Ubiquitin fusion degradation protein (CHLRE_14g613350v5), Chlamydomonas reinhardtii

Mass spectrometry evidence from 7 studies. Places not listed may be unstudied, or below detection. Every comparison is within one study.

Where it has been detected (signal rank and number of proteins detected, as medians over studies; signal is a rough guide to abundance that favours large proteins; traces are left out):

cultured cells: rank 1600 of 4500 (6 studies, 1500 to 2500)

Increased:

Chlamydomonas reinhardtii cells grown photoautotrophically in TP medium (strains CC-124, CC-125 and CC-4375 IFT46::YFP) | high light for 24 h vs normal light | 1.6-fold (n=12)

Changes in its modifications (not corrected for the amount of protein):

S218 phosphorylation (CHLRE_14g613350v5): Chlamydomonas reinhardtii cells grown photoautotrophically in TP medium (strains CC-124, CC-125 and CC-4375 IFT46::YFP) | high light for 24 h vs normal light | 3.1-fold lower (n=12)